== Culture supernatant proteins of wild-type versus tssB-deleted Aeromonas jandaei DSM 7311 ==

Proteins released into the medium by wild-type Aeromonas jandaei DSM 7311 were compared with those of a tssB deletion mutant after three hours of growth in LB at 30 °C. TssB is a subunit of the contractile sheath of the type VI secretion system (T6SS), an injection apparatus that fires toxic effector proteins into neighbouring bacteria. Without TssB the system cannot fire, so proteins found only in the wild-type medium point to the secreted parts of the apparatus and its cargo.

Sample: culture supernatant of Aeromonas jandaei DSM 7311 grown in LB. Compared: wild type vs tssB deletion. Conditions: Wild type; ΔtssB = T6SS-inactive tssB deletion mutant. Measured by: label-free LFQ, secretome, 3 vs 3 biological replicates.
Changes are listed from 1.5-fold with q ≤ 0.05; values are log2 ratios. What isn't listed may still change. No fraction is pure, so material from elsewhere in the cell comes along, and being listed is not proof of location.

Of 368 proteins compared, 16 were higher and none lower in “Wild type” than in “ΔtssB”.

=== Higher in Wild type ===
id	protein name	log2 ratio
NKHBJL_21145	type VI secretion system tip protein VgrG	+13.8
NKHBJL_21150	hemolysin co-regulated protein	+8.9

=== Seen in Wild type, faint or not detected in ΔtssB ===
id	name	replicates detected
NKHBJL_17355	type VI secretion system effector Hcp1	3/3
NKHBJL_13465	Type VI secretion system tip protein VgrG	3/3
NKHBJL_13475	DUF6531 domain-containing protein	3/3
NKHBJL_13370	Type VI secretion system tip protein VgrG	3/3
NKHBJL_13460	type VI secretion system tip protein VgrG	3/3
NKHBJL_17345	Uncharacterized conserved protein VgrG, implicated in type VI secretion and phage assembly	3/3
NKHBJL_21135	M23 family metallopeptidase	3/3
NKHBJL_12505	flagellin B	3/3
NKHBJL_12000	flagellar biosynthesis anti-sigma factor FlgM	3/3
NKHBJL_12515	Flagellar hook-associated protein 2	3/3
NKHBJL_12035	flagellar hook protein FlgE	3/3
NKHBJL_11470	hypothetical protein	3/3
NKHBJL_10265	DUF3289 domain-containing protein	3/3
NKHBJL_12070	flagellar hook-associated protein FlgL	3/3

Many of the proteins higher in wild-type medium are parts of the T6SS tube and spike: Hcp, the tube subunit, and several VgrG spike proteins. Candidate effectors are also higher, among them an M23 metallopeptidase, a DUF6531 protein and a DUF3289 protein. Flagellar proteins (flagellin B, FlgM, the hook protein FlgE and the hook-associated protein FliD) are only detected in wild-type medium as well, which probably reflects an indirect effect of the T6SS on motility rather than secretion through it.